Title: tpd52 – Tumor protein D52 isoform X1 in Salmo salar [A0A1S3Q143]

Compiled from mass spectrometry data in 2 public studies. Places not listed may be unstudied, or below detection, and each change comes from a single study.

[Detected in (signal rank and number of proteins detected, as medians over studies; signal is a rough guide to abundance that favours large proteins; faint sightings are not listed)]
pituitary gland [#840 of 9400 (1 study)]
skin mucus [#420 of 860 (1 study)]
cerebellum [#2100 of 9300 (1 study)]
telencephalon [#2400 of 9700 (1 study)]
optic tectum [#3000 of 9400 (1 study)]
medulla oblongata [#3000 of 9100 (1 study)]